# MTOR-associated protein MEAK7 (A8K5C2), Homo sapiens

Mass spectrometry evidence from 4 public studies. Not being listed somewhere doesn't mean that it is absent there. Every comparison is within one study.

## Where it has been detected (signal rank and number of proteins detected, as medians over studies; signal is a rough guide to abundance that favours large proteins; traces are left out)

- TIG-3 cells — #1400 of 6700 (1 study)
- craniopharyngioma — #1900 of 5300 (1 study)
- coronary artery smooth muscle cells — #1900 of 3800 (1 study)
- EBC-1 cells — #4600 of 7100 (1 study)